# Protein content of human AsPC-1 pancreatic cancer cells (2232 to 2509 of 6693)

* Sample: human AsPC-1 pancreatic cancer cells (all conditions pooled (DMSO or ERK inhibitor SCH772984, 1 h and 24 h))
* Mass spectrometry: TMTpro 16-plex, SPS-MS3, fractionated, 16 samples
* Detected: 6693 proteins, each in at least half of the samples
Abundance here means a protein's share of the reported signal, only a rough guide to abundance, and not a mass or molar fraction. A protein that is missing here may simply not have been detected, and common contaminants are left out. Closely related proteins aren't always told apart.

gene name,protein name,share (ppm)
DIAPH2,Protein diaphanous homolog 2,67
OPTN,Optineurin,67
SUN1,SUN domain-containing protein 1,67
GALK1,Galactokinase,67
FYCO1,FYVE and coiled-coil domain-containing protein 1,67
REEP5,Receptor expression-enhancing protein 5,67
UBE3A,Ubiquitin-protein ligase E3A,67
SNX3,Sorting nexin-3,67
MBNL1,Muscleblind-like protein 1,67
UPF3B,Regulator of nonsense transcripts 3B,67
CLTA,Clathrin light chain A,67
MRPL19,Large ribosomal subunit protein bL19m,67
ISOC2,Isochorismatase domain-containing protein 2,67
GPX4,Phospholipid hydroperoxide glutathione peroxidase GPX4,67
RPRD2,Regulation of nuclear pre-mRNA domain-containing protein 2,67
APAF1,Apoptotic protease-activating factor 1,67
TMA7/TMA7B,Translation machinery-associated protein 7,66
VAMP3,Vesicle-associated membrane protein 3,66
TRAPPC8,Trafficking protein particle complex subunit 8,66
PFKFB2,"6-phosphofructo-2-kinase/fructose-2,6-bisphosphatase 2",66
NHP2,H/ACA ribonucleoprotein complex subunit 2,66
LAMA3,Laminin subunit alpha-3,66
ARFGEF1,Brefeldin A-inhibited guanine nucleotide-exchange protein 1,66
FLAD1,FAD synthase,66
ANKFY1,Rabankyrin-5,66
AACS,Acetoacetyl-CoA synthetase,66
PCCA,"Propionyl-CoA carboxylase alpha chain, mitochondrial",66
STAM2,Signal transducing adapter molecule 2,66
POLDIP3,Polymerase delta-interacting protein 3,66
MRPL58,Large ribosomal subunit protein mL62,66
DCXR,L-xylulose reductase,66
ARHGAP45,Rho GTPase-activating protein 45,66
ME2,"NAD-dependent malic enzyme, mitochondrial",66
RHOT2,Mitochondrial Rho GTPase 2,66
AATF,Protein AATF,66
FAM83H,Protein FAM83H,66
WAPL,Wings apart-like protein homolog,66
RAP2C,Ras-related protein Rap-2c,66
AHCYL1,S-adenosylhomocysteine hydrolase-like protein 1,66
CPSF3,Cleavage and polyadenylation specificity factor subunit 3,65
BROX,BRO1 domain-containing protein BROX,65
EXOSC7,Exosome complex component RRP42,65
ARHGAP35,Rho GTPase-activating protein 35,65
MOB1B,MOB kinase activator 1B,65
ATP6V0A1,V-type proton ATPase 116 kDa subunit a 1,65
CPNE1,Copine-1,65
CLDN3,Claudin-3,65
SCAMP3,Secretory carrier-associated membrane protein 3,65
WTAP,Pre-mRNA-splicing regulator WTAP,65
VPS13C,Intermembrane lipid transfer protein VPS13C,65
SSH3,Protein phosphatase Slingshot homolog 3,65
NECAP2,Adaptin ear-binding coat-associated protein 2,65
PPP1R7,Protein phosphatase 1 regulatory subunit 7,65
STAMBP,STAM-binding protein,65
PML,Protein PML,65
NPNT,Nephronectin,65
SF3B4,Splicing factor 3B subunit 4,65
CHLSN,Protein cholesin,65
DBT,"Lipoamide acyltransferase component of branched-chain alpha-keto acid dehydrogenase complex, mitochondrial",65
RHEB,GTP-binding protein Rheb,65
NXN,Nucleoredoxin,65
RAB13,Ras-related protein Rab-13,64
GGH,Gamma-glutamyl hydrolase,64
CMIP,C-Maf-inducing protein,64
EEPD1,Endonuclease/exonuclease/phosphatase family domain-containing protein 1,64
LIPA,Lysosomal acid lipase/cholesteryl ester hydrolase,64
RIPK1,Receptor-interacting serine/threonine-protein kinase 1,64
CHMP2B,Charged multivesicular body protein 2b,64
DDX50,ATP-dependent RNA helicase DDX50,64
DCTD,Deoxycytidylate deaminase,64
BET1,BET1 homolog,64
NCOA5,Nuclear receptor coactivator 5,64
RPS27L,Ribosomal protein eS27-like,64
OSBPL8,Oxysterol-binding protein-related protein 8,64
PAM16,Mitochondrial import inner membrane translocase subunit TIM16,64
MVK,Mevalonate kinase,64
GLMN,Glomulin,64
NUBP2,Cytosolic Fe-S cluster assembly factor NUBP2,64
SKIC8,Superkiller complex protein 8,64
SMNDC1,Survival of motor neuron-related-splicing factor 30,64
ELP3,Elongator complex protein 3,64
PCDH1,Protocadherin-1,64
DDX54,ATP-dependent RNA helicase DDX54,64
NDE1,Nuclear distribution protein nudE homolog 1,64
GMPPA,Mannose-1-phosphate guanylyltransferase regulatory subunit alpha,64
CCDC12,Coiled-coil domain-containing protein 12,63
LPCAT3,Lysophospholipid acyltransferase 5,63
DDX41,Probable ATP-dependent RNA helicase DDX41,63
FAM162A,Protein FAM162A,63
PEX3,Peroxisomal biogenesis factor 3,63
RBBP6,E3 ubiquitin-protein ligase RBBP6,63
FAM83B,Protein FAM83B,63
POLR1E,DNA-directed RNA polymerase I subunit RPA49,63
QSOX2,Sulfhydryl oxidase 2,63
DHX16,Pre-mRNA-splicing factor ATP-dependent RNA helicase DHX16,63
KLC2,Kinesin light chain 2,63
TMEM106B,Transmembrane protein 106B,63
MAD1L1,Mitotic spindle assembly checkpoint protein MAD1,63
GNA13,Guanine nucleotide-binding protein subunit alpha-13,63
MYO7B,Unconventional myosin-VIIb,63
SLC25A22,Mitochondrial glutamate carrier 1,63
FDFT1,Squalene synthase,63
FBLIM1,Filamin-binding LIM protein 1,63
NUP85,Nuclear pore complex protein Nup85,63
ZMYND8,MYND-type zinc finger-containing chromatin reader ZMYND8,63
COG3,Conserved oligomeric Golgi complex subunit 3,63
SHMT1,"Serine hydroxymethyltransferase, cytosolic",63
FLOT1,Flotillin-1,62
JAGN1,Protein jagunal homolog 1,62
SHC1,SHC-transforming protein 1,62
FRYL,Protein furry homolog-like,62
LAMTOR1,Ragulator complex protein LAMTOR1,62
SUN2,SUN domain-containing protein 2,62
SLC33A1,Acetyl-coenzyme A transporter 1,62
BABAM1,BRISC and BRCA1-A complex member 1,62
AGMAT,"Guanidino acid hydrolase, mitochondrial",62
PPID,Peptidyl-prolyl cis-trans isomerase D,62
EP300,Histone acetyltransferase p300,62
B2M,Beta-2-microglobulin,62
ANK1,Ankyrin-1,62
SERPINB9,Serpin B9,62
TACC3,Transforming acidic coiled-coil-containing protein 3,62
RRAS2,Ras-related protein R-Ras2,62
MRPS6,Small ribosomal subunit protein bS6m,62
FABP3,"Fatty acid-binding protein, heart",62
TSPAN15,Tetraspanin-15,62
GET4,Golgi to ER traffic protein 4 homolog,62
POLR2E,"DNA-directed RNA polymerases I, II, and III subunit RPABC1",62
DDX20,Probable ATP-dependent RNA helicase DDX20,62
EXOC5,Exocyst complex component 5,62
KRI1,Protein KRI1 homolog,62
PYCR3,Pyrroline-5-carboxylate reductase 3,61
GMDS,"GDP-mannose 4,6 dehydratase",61
PNPO,Pyridoxine-5'-phosphate oxidase,61
DLG3,Disks large homolog 3,61
TBCA,Tubulin-specific chaperone A,61
AAR2,Protein AAR2 homolog,61
MAGED2,Melanoma-associated antigen D2,61
GLRX,Glutaredoxin-1,61
ARAP1,"Arf-GAP with Rho-GAP domain, ANK repeat and PH domain-containing protein 1",61
KIF1C,Kinesin-like protein KIF1C,61
SLC7A5,Large neutral amino acids transporter small subunit 1,61
DECR2,"Peroxisomal 2,4-dienoyl-CoA reductase [(3E)-enoyl-CoA-producing]",61
TRAPPC4,Trafficking protein particle complex subunit 4,61
RABGGTA,Geranylgeranyl transferase type-2 subunit alpha,61
CHP1,Calcineurin B homologous protein 1,61
YTHDF3,YTH domain-containing family protein 3,61
TRIR,Telomerase RNA component interacting RNase,61
NCSTN,Nicastrin,61
F11R,Junctional adhesion molecule A,61
PNPLA6,Patatin-like phospholipase domain-containing protein 6,61
PLBD2,Putative phospholipase B-like 2,61
PLEKHA7,Pleckstrin homology domain-containing family A member 7,61
ADISSP,Adipose-secreted signaling protein,61
HNRNPH2,Heterogeneous nuclear ribonucleoprotein H2,61
OS9,Protein OS-9,61
PPP2CA,Serine/threonine-protein phosphatase 2A catalytic subunit alpha isoform,60
MRPS26,Small ribosomal subunit protein mS26,60
UBE4A,Ubiquitin conjugation factor E4 A,60
SLC25A20,Mitochondrial carnitine/acylcarnitine carrier protein,60
IMPA1,Inositol monophosphatase 1,60
MDN1,Midasin,60
ATP6V0C,V-type proton ATPase 16 kDa proteolipid subunit c,60
DDX60,Probable ATP-dependent RNA helicase DDX60,60
ABRAXAS2,BRISC complex subunit Abraxas 2,60
PSMB6,Proteasome subunit beta type-6,60
TOX4,TOX high mobility group box family member 4,60
NCAPH,Condensin complex subunit 2,60
MRPS25,Small ribosomal subunit protein mS25,60
CARM1,Histone-arginine methyltransferase CARM1,60
ZNF326,DBIRD complex subunit ZNF326,60
SURF2,Surfeit locus protein 2,60
POLR1G,DNA-directed RNA polymerase I subunit RPA34,60
VPS53,Vacuolar protein sorting-associated protein 53 homolog,60
MPG,DNA-3-methyladenine glycosylase,60
CRK,Adapter molecule crk,60
SIPA1,Signal-induced proliferation-associated protein 1,60
OPLAH,5-oxoprolinase,60
GNS,N-acetylglucosamine-6-sulfatase,60
DOCK1,Dedicator of cytokinesis protein 1,60
POP1,Ribonucleases P/MRP protein subunit POP1,60
SETD3,Actin-histidine N-methyltransferase,60
FTH1,Ferritin heavy chain,60
YTHDC2,3'-5' RNA helicase YTHDC2,60
EXOC3,Exocyst complex component 3,59
CRYL1,Lambda-crystallin homolog,59
FKBP15,FK506-binding protein 15,59
TMEM135,Transmembrane protein 135,59
SHTN1,Shootin-1,59
SRPK1,SRSF protein kinase 1,59
GMFB,Glia maturation factor beta,59
HNMT,Histamine N-methyltransferase,59
SCAMP1,Secretory carrier-associated membrane protein 1,59
PRCC,Proline-rich protein PRCC,59
AKAP1,"A-kinase anchor protein 1, mitochondrial",59
LANCL2,LanC-like protein 2,59
EXOC8,Exocyst complex component 8,59
KNL1,Outer kinetochore KNL1 complex subunit KNL1,59
HMGN5,High mobility group nucleosome-binding domain-containing protein 5,59
AAAS,Aladin,59
COX7C,"Cytochrome c oxidase subunit 7C, mitochondrial",59
HSD17B8,(3R)-3-hydroxyacyl-CoA dehydrogenase,59
NUP37,Nucleoporin Nup37,59
SCAF1,"Splicing factor, arginine/serine-rich 19",59
VPS51,Vacuolar protein sorting-associated protein 51 homolog,59
TM9SF3,Transmembrane 9 superfamily member 3,59
UBXN7,UBX domain-containing protein 7,59
EIF4A2,Eukaryotic initiation factor 4A-II,59
PPP1CB,Serine/threonine-protein phosphatase PP1-beta catalytic subunit,59
TFAM,"Transcription factor A, mitochondrial",59
CISD2,CDGSH iron-sulfur domain-containing protein 2,59
BOLA2,BolA-like protein 2,59
MAK16,Protein MAK16 homolog,59
CDH1,Cadherin-1,59
SMYD2,N-lysine methyltransferase SMYD2,59
PPP1R13L,RelA-associated inhibitor,58
BYSL,Bystin,58
NUP43,Nucleoporin Nup43,58
ABCC3,ATP-binding cassette sub-family C member 3,58
SULF2,Extracellular sulfatase Sulf-2,58
TOLLIP,Toll-interacting protein,58
SLC39A14,Metal cation symporter ZIP14,58
TNPO2,Transportin-2,58
MICAL3,[F-actin]-monooxygenase MICAL3,58
DUSP3,Dual specificity protein phosphatase 3,58
SSR4,Translocon-associated protein subunit delta,58
MRPS5,Small ribosomal subunit protein uS5m,58
TRIM47,E3 ubiquitin-protein ligase TRIM47,58
SEC24D,Protein transport protein Sec24D,58
IGFBP1,Insulin-like growth factor-binding protein 1,58
BSG,Basigin,58
MYO9B,Unconventional myosin-IXb,58
MFN2,Mitofusin-2,58
MAP4K4,Mitogen-activated protein kinase kinase kinase kinase 4,58
PLRG1,Pleiotropic regulator 1,58
TRIO,Triple functional domain protein,58
POLDIP2,Polymerase delta-interacting protein 2,58
PAIP1,Polyadenylate-binding protein-interacting protein 1,58
COPS8,COP9 signalosome complex subunit 8,57
EIF1,Eukaryotic translation initiation factor 1,57
CCDC124,Coiled-coil domain-containing protein 124,57
LAS1L,Ribosomal biogenesis protein LAS1L,57
BCL10,B-cell lymphoma/leukemia 10,57
PDCD5,Programmed cell death protein 5,57
PTPN6,Tyrosine-protein phosphatase non-receptor type 6,57
RAB35,Ras-related protein Rab-35,57
INTS13,Integrator complex subunit 13,57
TMED7,Transmembrane emp24 domain-containing protein 7,57
ATG4B,Cysteine protease ATG4B,57
SLC27A4,Long-chain fatty acid transport protein 4,57
FANCI,Fanconi anemia group I protein,57
RRP9,U3 small nucleolar RNA-interacting protein 2,57
GALNT4,Polypeptide N-acetylgalactosaminyltransferase 4,57
GPC1,Glypican-1,57
SELENOF,Selenoprotein F,57
UBE2G1,Ubiquitin-conjugating enzyme E2 G1,57
SLC15A1,Solute carrier family 15 member 1,57
TK1,"Thymidine kinase, cytosolic",57
PGP,Glycerol-3-phosphate phosphatase,57
SDHB,"Succinate dehydrogenase [ubiquinone] iron-sulfur subunit, mitochondrial",57
PPIL3,Peptidyl-prolyl cis-trans isomerase-like 3,57
BCL9L,B-cell CLL/lymphoma 9-like protein,57
FMR1,Fragile X messenger ribonucleoprotein 1,57
CAPN7,Calpain-7,57
BCS1L,Mitochondrial chaperone BCS1,57
STK3,Serine/threonine-protein kinase 3,57
MRPL46,Large ribosomal subunit protein mL46,57
ERGIC1,Endoplasmic reticulum-Golgi intermediate compartment protein 1,57
PIK3AP1,Phosphoinositide 3-kinase adapter protein 1,57
IER3IP1,Immediate early response 3-interacting protein 1,57
RPS28,Small ribosomal subunit protein eS28,57
HEATR5B,HEAT repeat-containing protein 5B,56
EIF1AX/EIF1AY,"Eukaryotic translation initiation factor 1A, X-chromosomal",56
TRMT112,Multifunctional methyltransferase subunit TRM112-like protein,56
DDX10,Probable ATP-dependent RNA helicase DDX10,56
EMC4,ER membrane protein complex subunit 4,56
ARPC1A,Actin-related protein 2/3 complex subunit 1A,56
SPINT1,Kunitz-type protease inhibitor 1,56